Title: UGT92A1 (UDP-glycosyltransferase 92A1), Arabidopsis thaliana

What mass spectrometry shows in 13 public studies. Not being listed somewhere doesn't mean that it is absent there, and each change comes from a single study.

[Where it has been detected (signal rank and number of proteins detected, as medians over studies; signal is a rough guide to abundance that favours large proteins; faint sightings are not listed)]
cell suspension culture [#1500 of 4800 (1 study)]
rosette [#1900 of 4600 (2 studies, 1700 to 2100)]
whole plant [#2200 of 4600 (3 studies, 2000 to 2400)]
leaf epidermis [#2000 of 3700 (1 study)]
leaf epidermis (Arabidopsis thaliana with Fusarium graminearum) [#2200 of 3600 (1 study)]
seedling [#3200 of 6100 (3 studies, 2200 to 3400)]

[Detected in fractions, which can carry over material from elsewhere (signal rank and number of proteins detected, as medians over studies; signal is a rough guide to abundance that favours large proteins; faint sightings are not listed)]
cell suspension culture, soluble fraction [#1600 of 6000 (1 study)]

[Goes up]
leaves of 28-day-old Arabidopsis thaliana plants; pNHP1 line vs wild type: 2.6x (n=3)
leaves of 28-day-old Arabidopsis thaliana plants; pNHP2 line vs wild type: 2.7x (n=3)
12-day-old Arabidopsis thaliana seedlings; snap33-1 mutant vs wild type: 2.3x (n=3)
Arabidopsis thaliana plants; carbon starvation vs control with carbon, in atg5 knockout: 2.1x (n=4)
Arabidopsis thaliana plants; nitrogen starvation vs control with nitrogen, in atg5 knockout: 1.6x (n=4)
Arabidopsis thaliana plants; carbon starvation vs control with carbon, in atg7 knockout: 1.7x (n=4)
Arabidopsis thaliana plants; nitrogen starvation vs control with nitrogen, in atg7 knockout: 1.9x (n=4); this study has 2 more such comparisons